# YP_874390.1, magnesium-chelatase subunit I (chloroplast), Phaeodactylum tricornutum

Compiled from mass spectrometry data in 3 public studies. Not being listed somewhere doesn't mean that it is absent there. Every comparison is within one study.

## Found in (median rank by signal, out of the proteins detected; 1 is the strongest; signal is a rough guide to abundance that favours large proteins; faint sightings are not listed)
* cultured cells (Phaeodactylum tricornutum with Rhodophyticola sp.) — no. 130 of 4600 (1 study)
* cultured cells (Phaeodactylum tricornutum with Marinobacter sp.) — no. 130 of 4300 (1 study)
* cultured cells — no. 160 of 3800 (3 studies, 120 to 260)

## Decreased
* CpFTSY knockout vs wild type, both acclimated to medium light, in Phaeodactylum tricornutum cells acclimated to medium light (200 umol photons m-2 s-1): 2x (n=5)
* nitrogen starvation (no nitrate) vs nitrogen-rich medium, 7 days, in cultured Phaeodactylum tricornutum cells: 5.9x (n=3)